## JAM3, Junctional adhesion molecule 3, Sus scrofa

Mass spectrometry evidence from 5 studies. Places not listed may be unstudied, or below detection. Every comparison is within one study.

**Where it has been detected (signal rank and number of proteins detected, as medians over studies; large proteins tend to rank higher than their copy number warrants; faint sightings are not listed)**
- caudate nucleus | no. 1300 of 5100 (1 study)
- cerebral cortex | no. 2600 of 4600 (1 study)
- lung | no. 3000 of 4600 (1 study)
- liver | no. 3800 of 5600 (1 study)
- lung | no. 4200 of 6100 (1 study)

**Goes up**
- backfat of Ningxiang barrow pigs | 240 days vs 60 days of age | 1.4x (n=3)